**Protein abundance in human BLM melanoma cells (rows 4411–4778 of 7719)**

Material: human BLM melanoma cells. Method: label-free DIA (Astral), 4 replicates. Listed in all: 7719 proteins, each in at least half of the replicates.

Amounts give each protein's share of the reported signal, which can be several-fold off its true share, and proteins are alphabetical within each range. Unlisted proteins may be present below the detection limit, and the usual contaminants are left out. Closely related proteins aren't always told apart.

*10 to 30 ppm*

| Gene | Protein name |
| --- | --- |
| AASS | Alpha-aminoadipic semialdehyde synthase, mitochondrial |
| ABCC1 | Multidrug resistance-associated protein 1 |
| ACOX3 | Peroxisomal acyl-coenzyme A oxidase 3 |
| ACSS2 | Acetyl-coenzyme A synthetase, cytoplasmic |
| ACTR8 | Actin-related protein 8 |
| ADGB | Androglobin |
| AKR1E2 | 1,5-anhydro-D-fructose reductase |
| ALAD | Delta-aminolevulinic acid dehydratase |
| ALDH1A3 | Retinaldehyde dehydrogenase 3 |
| ALG3 | Dol-P-Man:Man(5)GlcNAc(2)-PP-Dol alpha-1,3-mannosyltransferase |
| ALKBH2 | DNA oxidative demethylase ALKBH2 |
| ANAPC4 | Anaphase-promoting complex subunit 4 |
| ANKLE2 | Ankyrin repeat and LEM domain-containing protein 2 |
| ANKRD54 | Ankyrin repeat domain-containing protein 54 |
| APTX | Aprataxin |
| ARB2A | Cotranscriptional regulator ARB2A |
| ARFGEF1 | Brefeldin A-inhibited guanine nucleotide-exchange protein 1 |
| ARHGEF10 | Rho guanine nucleotide exchange factor 10 |
| ARHGEF11 | Rho guanine nucleotide exchange factor 11 |
| ARHGEF12 | Rho guanine nucleotide exchange factor 12 |
| ARL13B | ADP-ribosylation factor-like protein 13B |
| ASB6 | Ankyrin repeat and SOCS box protein 6 |
| ASL | Argininosuccinate lyase |
| ATG101 | Autophagy-related protein 101 |
| AVEN | Cell death regulator Aven |
| B3GLCT | Beta-1,3-glucosyltransferase |
| B4GAT1 | Beta-1,4-glucuronyltransferase 1 |
| BAG4 | BAG family molecular chaperone regulator 4 |
| BAIAP2L1 | BAR/IMD domain-containing adapter protein 2-like 1 |
| BAP1 | Ubiquitin carboxyl-terminal hydrolase BAP1 |
| BCAS3 | BCAS3 microtubule associated cell migration factor |
| BCKDHB | 2-oxoisovalerate dehydrogenase subunit beta, mitochondrial |
| BCKDK | Branched-chain alpha-ketoacid dehydrogenase kinase |
| BCL2L13 | Bcl-2-like protein 13 |
| BDH2 | Dehydrogenase/reductase SDR family member 6 |
| BIRC2 | Baculoviral IAP repeat-containing protein 2 |
| BLOC1S5 | Biogenesis of lysosome-related organelles complex 1 subunit 5 |
| BOLA1 | BolA-like protein 1 |
| BPTF | Nucleosome-remodeling factor subunit BPTF |
| BRAP | BRCA1-associated protein |
| BRCA1 | Breast cancer type 1 susceptibility protein |
| BTBD10 | BTB/POZ domain-containing protein 10 |
| BTG3 | Protein BTG3 |
| C18orf32 | UPF0729 protein C18orf32 |
| C3orf70 | UPF0524 protein C3orf70 |
| CA13 | Carbonic anhydrase 13 |
| CALB2 | Calretinin |
| CAMSAP2 | Calmodulin-regulated spectrin-associated protein 2 |
| CARNMT1 | Carnosine N-methyltransferase |
| CASP7 | Caspase-7 |
| CBLL1 | E3 ubiquitin-protein ligase Hakai |
| CCDC134 | Coiled-coil domain-containing protein 134 |
| CCDC85C | Coiled-coil domain-containing protein 85C |
| CCDC88A | Girdin |
| CCND1 | G1/S-specific cyclin-D1 |
| CD274 | Programmed cell death 1 ligand 1 |
| CD33 | Myeloid cell surface antigen CD33 |
| CD46 | Membrane cofactor protein |
| CDAN1 | Codanin-1 |
| CDKN2A | Tumor suppressor ARF |
| CDYL | Chromodomain Y-like protein |
| CEP170B | Centrosomal protein of 170 kDa protein B |
| CFAP298 | Cilia- and flagella-associated protein 298 |
| CHAC2 | Glutathione-specific gamma-glutamylcyclotransferase 2 |
| CHAF1A | Chromatin assembly factor 1 subunit A |
| CHD2 | Chromodomain-helicase-DNA-binding protein 2 |
| CHURC1 | Protein Churchill |
| CISD3 | CDGSH iron-sulfur domain-containing protein 3, mitochondrial |
| CKAP2L | Cytoskeleton-associated protein 2-like |
| CLIP2 | CAP-Gly domain-containing linker protein 2 |
| CLK3 | Dual specificity protein kinase CLK3 |
| CLNS1A | Methylosome subunit pICln |
| CLPTM1L | Lipid scramblase CLPTM1L |
| CLSPN | Claspin |
| CNOT4 | CCR4-NOT transcription complex subunit 4 |
| COA1 | Cytochrome c oxidase assembly factor 1 homolog |
| COL6A2 | Collagen alpha-2(VI) chain |
| COLGALT2 | Procollagen galactosyltransferase 2 |
| CPNE2 | Copine-2 |
| CPNE7 | Copine-7 |
| CRAT | Carnitine O-acetyltransferase |
| CRELD2 | Protein disulfide isomerase CRELD2 |
| CRTC2 | CREB-regulated transcription coactivator 2 |
| CSRP2 | Cysteine and glycine-rich protein 2 |
| CWF19L2 | CWF19-like protein 2 |
| CYB5A | Cytochrome b5 |
| DAB2 | Disabled homolog 2 |
| DBNL | Drebrin-like protein |
| DCAF6 | DDB1- and CUL4-associated factor 6 |
| DCBLD2 | Discoidin, CUB and LCCL domain-containing protein 2 |
| DERL2 | Derlin-2 |
| DESI1 | Desumoylating isopeptidase 1 |
| DGUOK | Deoxyguanosine kinase, mitochondrial |
| DICER1 | Endoribonuclease Dicer |
| DKK1 | Dickkopf-related protein 1 |
| DMAC2L | ATP synthase subunit s, mitochondrial |
| DNAJC15 | DnaJ homolog subfamily C member 15 |
| DNAJC17 | DnaJ homolog subfamily C member 17 |
| DOCK1 | Dedicator of cytokinesis protein 1 |
| DOCK6 | Dedicator of cytokinesis protein 6 |
| DPH2 | 2-(3-amino-3-carboxypropyl)histidine synthase subunit 2 |
| DSN1 | Kinetochore-associated protein DSN1 homolog |
| DYNC2I2 | Cytoplasmic dynein 2 intermediate chain 2 |
| EAPP | E2F-associated phosphoprotein |
| EDEM3 | ER degradation-enhancing alpha-mannosidase-like protein 3 |
| EEF1AKMT2 | EEF1A lysine methyltransferase 2 |
| EHMT1 | Histone-lysine N-methyltransferase EHMT1 |
| EI24 | Etoposide-induced protein 2.4 homolog |
| EIF4ENIF1 | Eukaryotic translation initiation factor 4E transporter |
| ELL | RNA polymerase II elongation factor ELL |
| ELP5 | Elongator complex protein 5 |
| EML1 | Echinoderm microtubule-associated protein-like 1 |
| ERCC1 | DNA excision repair protein ERCC-1 |
| ETS1 | Protein C-ets-1 |
| FAM120B | Constitutive coactivator of peroxisome proliferator-activated receptor gamma |
| FAM83H | Protein FAM83H |
| FARS2 | Phenylalanine--tRNA ligase, mitochondrial |
| FBXO30 | F-box only protein 30 |
| FCHO2 | F-BAR domain only protein 2 |
| FGF1 | Fibroblast growth factor 1 |
| FNDC3A | Fibronectin type-III domain-containing protein 3A |
| FOXK2 | Forkhead box protein K2 |
| FRA10AC1 | Protein FRA10AC1 |
| FTSJ1 | tRNA (cytidine(32)/guanosine(34)-2'-O)-methyltransferase |
| FUT8 | Alpha-(1,6)-fucosyltransferase |
| GAK | Cyclin-G-associated kinase |
| GGA2 | ADP-ribosylation factor-binding protein GGA2 |
| GGA3 | ADP-ribosylation factor-binding protein GGA3 |
| GGPS1 | Geranylgeranyl pyrophosphate synthase |
| GIT1 | ARF GTPase-activating protein GIT1 |
| GK/GK3 | Glycerol kinase |
| GLE1 | mRNA export factor GLE1 |
| GLRX | Glutaredoxin-1 |
| GLRX2 | Glutaredoxin-2, mitochondrial |
| GLTP | Glycolipid transfer protein |
| GNAQ | Guanine nucleotide-binding protein G(q) subunit alpha |
| GNPAT | Dihydroxyacetone phosphate acyltransferase |
| GPATCH1 | G patch domain-containing protein 1 |
| GPR89A/GPR89B | Golgi pH regulator A |
| GPX4 | Phospholipid hydroperoxide glutathione peroxidase GPX4 |
| GSDMD | Gasdermin-D |
| H2BC26/H2BC20P/H2BC19P | Histone H2B type 3-B |
| HAUS4 | HAUS augmin-like complex subunit 4 |
| HAUS8 | HAUS augmin-like complex subunit 8 |
| HDAC7 | Histone deacetylase 7 |
| HEBP2 | Heme-binding protein 2 |
| HERC1 | Probable E3 ubiquitin-protein ligase HERC1 |
| HIP1R | Huntingtin-interacting protein 1-related protein |
| HLA-B | HLA class I histocompatibility antigen, B alpha chain |
| HLCS | Biotin--protein ligase |
| HMGN5 | High mobility group nucleosome-binding domain-containing protein 5 |
| HPS5 | BLOC-2 complex member HPS5 |
| ICAM1 | Intercellular adhesion molecule 1 |
| IFI35 | Interferon-induced 35 kDa protein |
| IFRD1 | Interferon-related developmental regulator 1 |
| IFT74 | Intraflagellar transport protein 74 homolog |
| INTS5 | Integrator complex subunit 5 |
| INTS6 | Integrator complex subunit 6 |
| INTS8 | Integrator complex subunit 8 |
| IP6K1 | Inositol hexakisphosphate kinase 1 |
| IRS1 | Insulin receptor substrate 1 |
| ISCA2 | Iron-sulfur cluster assembly 2 homolog, mitochondrial |
| ITPR3 | Inositol 1,4,5-trisphosphate-gated calcium channel ITPR3 |
| JMJD6 | Bifunctional arginine demethylase and lysyl-hydroxylase JMJD6 |
| KCT2 | Keratinocyte-associated transmembrane protein 2 |
| KDM3A | Lysine-specific demethylase 3A |
| KIAA1671 | Uncharacterized protein KIAA1671 |
| KIF14 | Kinesin-like protein KIF14 |
| KIF1B | Kinesin-like protein KIF1B |
| KIF21A | Kinesin-like protein KIF21A |
| KIFAP3 | Kinesin-associated protein 3 |
| KIRREL1 | Kin of IRRE-like protein 1 |
| KMT2D | Histone-lysine N-methyltransferase 2D |
| KNL1 | Outer kinetochore KNL1 complex subunit KNL1 |
| LRATD2 | Protein LRATD2 |
| LRP8 | Low-density lipoprotein receptor-related protein 8 |
| LRRC8A | Volume-regulated anion channel subunit LRRC8A |
| LRRIQ3 | Leucine-rich repeat and IQ domain-containing protein 3 |
| MALSU1 | Mitochondrial assembly of ribosomal large subunit protein 1 |
| MAN2B1 | Lysosomal alpha-mannosidase |
| MAP3K20 | Mitogen-activated protein kinase kinase kinase 20 |
| MAPK8 | Mitogen-activated protein kinase 8 |
| MAPKAPK2 | MAP kinase-activated protein kinase 2 |
| MCUB | Calcium uniporter regulatory subunit MCUb, mitochondrial |
| MDP1 | Magnesium-dependent phosphatase 1 |
| MED12 | Mediator of RNA polymerase II transcription subunit 12 |
| MED16 | Mediator of RNA polymerase II transcription subunit 16 |
| MED19 | Mediator of RNA polymerase II transcription subunit 19 |
| MED24 | Mediator of RNA polymerase II transcription subunit 24 |
| MED25 | Mediator of RNA polymerase II transcription subunit 25 |
| MED27 | Mediator of RNA polymerase II transcription subunit 27 |
| METTL15 | 12S rRNA N(4)-cytidine methyltransferase METTL15 |
| MICB | MHC class I polypeptide-related sequence B |
| MIOS | GATOR2 complex protein MIOS |
| MITD1 | MIT domain-containing protein 1 |
| MLKL | Mixed lineage kinase domain-like protein |
| MLPH | Melanophilin |
| MMS22L | Protein MMS22-like |
| MORF4L1 | Mortality factor 4-like protein 1 |
| MPG | DNA-3-methyladenine glycosylase |
| MPI | Mannose-6-phosphate isomerase |
| MRM1 | rRNA methyltransferase 1, mitochondrial |
| MRPL43 | Large ribosomal subunit protein mL43 |
| MTA3 | Metastasis-associated protein MTA3 |
| MTERF4 | Transcription termination factor 4, mitochondrial |
| MTIF2 | Translation initiation factor IF-2, mitochondrial |
| MTMR9 | Myotubularin-related protein 9 |
| MTRES1 | Mitochondrial transcription rescue factor 1 |
| MYEF2 | Myelin expression factor 2 |
| NACC1 | Nucleus accumbens-associated protein 1 |
| NADK2 | NAD kinase 2, mitochondrial |
| NARS2 | Asparaginyl-tRNA synthetase |
| NAV1 | Neuron navigator 1 |
| NCAPH2 | Condensin-2 complex subunit H2 |
| NCK2 | Cytoplasmic protein NCK2 |
| NDUFB8 | NADH dehydrogenase [ubiquinone] 1 beta subcomplex subunit 8, mitochondrial |
| NELFE | Negative elongation factor E |
| NEU1 | Sialidase-1 |
| NEURL4 | Neuralized-like protein 4 |
| NID1 | Nidogen-1 |
| NME6 | Nucleoside diphosphate kinase 6 |
| NOMO2 | BOS complex subunit NOMO2 |
| NRBF2 | Nuclear receptor-binding factor 2 |
| NSD3 | Histone-lysine N-methyltransferase NSD3 |
| NSMCE2 | E3 SUMO-protein ligase NSE2 |
| NT5DC2 | 5'-nucleotidase domain-containing protein 2 |
| NUDT16 | U8 snoRNA-decapping enzyme |
| NUDT4/NUDT4B | Diphosphoinositol polyphosphate phosphohydrolase 2 |
| OC90 | Otoconin-90 |
| OGFOD3 | 2-oxoglutarate and iron-dependent oxygenase domain-containing protein 3 |
| OSBPL2 | Oxysterol-binding protein-related protein 2 |
| OTUD7B | OTU domain-containing protein 7B |
| OXSM | 3-oxoacyl-[acyl-carrier-protein] synthase, mitochondrial |
| PAK1 | Serine/threonine-protein kinase PAK 1 |
| PARP12 | Protein mono-ADP-ribosyltransferase PARP12 |
| PFDN1 | Prefoldin subunit 1 |
| PGGT1B | Geranylgeranyl transferase type-1 subunit beta |
| PHF19 | PHD finger protein 19 |
| PHF23 | PHD finger protein 23 |
| PHF8 | Histone lysine demethylase PHF8 |
| PIK3CD | Phosphatidylinositol 4,5-bisphosphate 3-kinase catalytic subunit delta isoform |
| PKP3 | Plakophilin-3 |
| PLBD2 | Putative phospholipase B-like 2 |
| PLPP2 | Phospholipid phosphatase 2 |
| POLB | DNA polymerase beta |
| POLE2 | DNA polymerase epsilon subunit 2 |
| POLR3F | DNA-directed RNA polymerase III subunit RPC6 |
| PQBP1 | Polyglutamine-binding protein 1 |
| PRAME | Melanoma antigen preferentially expressed in tumors |
| PRKAB1 | 5'-AMP-activated protein kinase subunit beta-1 |
| PRKACG | cAMP-dependent protein kinase catalytic subunit gamma |
| PRORP | Mitochondrial ribonuclease P catalytic subunit |
| PSMB9 | Proteasome subunit beta type-9 |
| PTP4A1 | Protein tyrosine phosphatase type IVA 1 |
| PTPN13 | Tyrosine-protein phosphatase non-receptor type 13 |
| PTPRJ | Receptor-type tyrosine-protein phosphatase eta |
| QPCTL | Glutaminyl-peptide cyclotransferase-like protein |
| RAB23 | Ras-related protein Rab-23 |
| RAB5B | Ras-related protein Rab-5B |
| RAD51AP1 | RAD51-associated protein 1 |
| RAP1GAP2 | Rap1 GTPase-activating protein 2 |
| RAPH1 | Ras-associated and pleckstrin homology domains-containing protein 1 |
| RBBP9 | Serine hydrolase RBBP9 |
| RBM38/RBM24 | RNA-binding protein 38 |
| RBMS3 | RNA-binding motif, single-stranded-interacting protein 3 |
| RBSN | Rabenosyn-5 |
| RELL1 | RELT-like protein 1 |
| RILPL1 | RILP-like protein 1 |
| RNF126 | E3 ubiquitin-protein ligase RNF126 |
| RNF220 | E3 ubiquitin-protein ligase RNF220 |
| RPAP1 | RNA polymerase II-associated protein 1 |
| RPL22L1 | Ribosomal protein eL22-like |
| RPP25 | Ribonuclease P protein subunit p25 |
| RPS6KB1 | Ribosomal protein S6 kinase beta-1 |
| RTN4IP1 | NAD(P)H oxidoreductase RTN4IP1, mitochondrial |
| SAP130 | Histone deacetylase complex subunit SAP130 |
| SATB2 | DNA-binding protein SATB2 |
| SBNO1 | Protein strawberry notch homolog 1 |
| SCML2 | Sex comb on midleg-like protein 2 |
| SCRN3 | Secernin-3 |
| SDHAF3 | Succinate dehydrogenase assembly factor 3, mitochondrial |
| SFXN4 | Sideroflexin-4 |
| SGF29 | SAGA-associated factor 29 |
| SHOC2 | Leucine-rich repeat protein SHOC-2 |
| SKA2 | Spindle and kinetochore-associated protein 2 |
| SKA3 | Spindle and kinetochore-associated protein 3 |
| SKP2 | S-phase kinase-associated protein 2 |
| SLC25A16 | Solute carrier family 25 member 16 |
| SLC52A2 | Solute carrier family 52, riboflavin transporter, member 2 |
| SLC6A15 | Sodium-dependent neutral amino acid transporter B(0)AT2 |
| SMG6 | Telomerase-binding protein EST1A |
| SMN1 | Survival motor neuron protein |
| SMYD2 | N-lysine methyltransferase SMYD2 |
| SMYD3 | Histone-lysine N-methyltransferase SMYD3 |
| SNUPN | Snurportin-1 |
| SNX15 | Sorting nexin-15 |
| SNX18 | Sorting nexin-18 |
| SPATS2 | Spermatogenesis-associated serine-rich protein 2 |
| SPEN | Msx2-interacting protein |
| SPHK1 | Sphingosine kinase 1 |
| SQLE | Squalene monooxygenase |
| STARD3NL | STARD3 N-terminal-like protein |
| STAT2 | Signal transducer and activator of transcription 2 |
| TAF7 | Transcription initiation factor TFIID subunit 7 |
| TARBP2 | RISC-loading complex subunit TARBP2 |
| TASOR | Protein TASOR |
| TCEAL1 | Transcription elongation factor A protein-like 1 |
| TEAD1 | Transcriptional enhancer factor TEF-1 |
| TFIP11 | Tuftelin-interacting protein 11 |
| TGFB1I1 | Transforming growth factor beta-1-induced transcript 1 protein |
| THADA | tRNA (32-2'-O)-methyltransferase regulator THADA |
| TIMM8B | Mitochondrial import inner membrane translocase subunit Tim8 B |
| TK2 | Thymidine kinase 2, mitochondrial |
| TLK2 | Serine/threonine-protein kinase tousled-like 2 |
| TMEM106B | Transmembrane protein 106B |
| TMEM11 | Transmembrane protein 11, mitochondrial |
| TMEM115 | Transmembrane protein 115 |
| TMEM160 | Transmembrane protein 160 |
| TMEM161A | Transmembrane protein 161A |
| TOPBP1 | DNA topoisomerase 2-binding protein 1 |
| TOR4A | Torsin-4A |
| TOX4 | TOX high mobility group box family member 4 |
| TPRN | Taperin |
| TRAM2 | Translocating chain-associated membrane protein 2 |
| TRAPPC11 | Trafficking protein particle complex subunit 11 |
| TRIM47 | E3 ubiquitin-protein ligase TRIM47 |
| TRIM65 | E3 ubiquitin-protein ligase TRIM65 |
| TRMT1L | tRNA (guanine(27)-N(2))-dimethyltransferase |
| TRRAP | Transformation/transcription domain-associated protein |
| TRUB2 | Pseudouridylate synthase TRUB2, mitochondrial |
| TTC38 | Tetratricopeptide repeat protein 38 |
| TTF2 | Transcription termination factor 2 |
| TUT7 | Terminal uridylyltransferase 7 |
| UBAC1 | Ubiquitin-associated domain-containing protein 1 |
| UCK1 | Uridine-cytidine kinase 1 |
| UGGT2 | UDP-glucose:glycoprotein glucosyltransferase 2 |
| USF2 | Upstream stimulatory factor 2 |
| USP3 | Ubiquitin carboxyl-terminal hydrolase 3 |
| USP32 | Ubiquitin carboxyl-terminal hydrolase 32 |
| UXS1 | UDP-glucuronic acid decarboxylase 1 |
| VAMP2 | Vesicle-associated membrane protein 2 |
| VCPIP1 | Deubiquitinating protein VCPIP1 |
| VIPAS39 | Spermatogenesis-defective protein 39 homolog |
| VPS35L | VPS35 endosomal protein-sorting factor-like |
| WASF1 | Actin-binding protein WASF1 |
| WDR13 | WD repeat-containing protein 13 |
| WDR35 | WD repeat-containing protein 35 |
| WDR37 | WD repeat-containing protein 37 |
| WDR44 | WD repeat-containing protein 44 |
| WDR47 | WD repeat-containing protein 47 |
| WDR73 | Integrator complex assembly factor WDR73 |
| WDR76 | WD repeat-containing protein 76 |
| WDR83 | WD repeat domain-containing protein 83 |
| WFS1 | Wolframin |
| XPC | DNA repair protein complementing XP-C cells |
| XPNPEP3 | Xaa-Pro aminopeptidase 3 |
| YEATS4 | YEATS domain-containing protein 4 |
| ZC2HC1A | Zinc finger C2HC domain-containing protein 1A |
| ZCRB1 | Zinc finger CCHC-type and RNA-binding motif-containing protein 1 |
| ZFC3H1 | Zinc finger C3H1 domain-containing protein |
| ZFYVE21 | Zinc finger FYVE domain-containing protein 21 |
| ZHX3 | Zinc fingers and homeoboxes protein 3 |
| ZMYND8 | MYND-type zinc finger-containing chromatin reader ZMYND8 |
| ZNF217 | Zinc finger protein 217 |
| ZNF512 | Zinc finger protein 512 |
| ZNF512B | Zinc finger protein 512B |
| ZNF629 | Zinc finger protein 629 |
| ZSWIM8 | Zinc finger SWIM domain-containing protein 8 |